Poly(R)-hydroxyalkanoic acid synthase (phaC) in Nitrososphaera viennensis

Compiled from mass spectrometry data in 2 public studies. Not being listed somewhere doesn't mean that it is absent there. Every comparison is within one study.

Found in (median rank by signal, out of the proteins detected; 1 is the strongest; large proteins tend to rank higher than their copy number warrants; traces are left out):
cultured cells — #610 of 1200 (1 study)

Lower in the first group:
0.1 mM vs 2 mM inorganic carbon, with catalase, in Nitrososphaera viennensis strain EN76 cultures: 2.7× (n=9)
0 mM vs 0.25 mM inorganic carbon, with pyruvate, in Nitrososphaera viennensis strain EN76 cultures: 3.7× (n=5)
0.1 mM vs 0.25 mM inorganic carbon, with pyruvate, in Nitrososphaera viennensis strain EN76 cultures: 2.4× (n=5)